Negative-mode metabolite profile of uninoculated roots of African bermudagrass line AB03

Roots of the sting-nematode-susceptible African bermudagrass (Cynodon transvaalensis) line AB03 were collected from clonal plants grown in sand in a greenhouse without nematodes. Freeze-dried, powdered roots were analysed by untargeted reversed-phase LC-MS in negative ion mode, which favours organic acids, sugars and phenolic acids.

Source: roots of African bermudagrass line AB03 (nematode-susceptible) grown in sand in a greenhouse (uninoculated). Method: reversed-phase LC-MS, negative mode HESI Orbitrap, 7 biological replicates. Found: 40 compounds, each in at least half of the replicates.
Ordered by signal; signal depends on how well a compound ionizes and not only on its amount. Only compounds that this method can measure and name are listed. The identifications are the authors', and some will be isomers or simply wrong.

Citric acid; Malic acid; Disaccharide; Linoleic acid; Benzoic acid; Hexose; Glyceraldehyde or Lactic acid; 6-Phosphogluconic acid; Aspartic acid; Succinic acid; Gluconic acid or Gulonolactone; Inosine; Glucuronic acid or Glucuronolactone or Galacturonic acid; Pyroglutamic acid or 4-Oxoproline; 2,4-Dihydroxyacetophenone; Raffinose; Glycolic acid; Uridine; Glyceraldehyde; Asparagine; Glucaric acid.
Malonic acid; Glyceric acid; Tartaric acid; 3-(4-Hydroxyphenyl)lactic acid; 2,5-Dihydroxybenzoic acid; Guanosine; 3,4-Dihydroxyphenylacetic acid; Pentose; Fumaric acid; 2-Phosphoglyceric acid; 3-Hydroxyphenylacetic acid; 2-Oxoglutaric acid; Quinic acid; ADP; Ferulic acid; Adenine; Protocatechuic acid; 2,3-Dihydroxybenzoic acid; Cysteic acid.

Citric and malic acid give by far the strongest signals, followed by a disaccharide that is most likely sucrose, as expected for root tissue rich in organic acids and transported sugar. Signal strength in negative-mode electrospray depends on how well each compound ionizes, so ranks are not amounts, and several names are isomer groups that the method cannot resolve.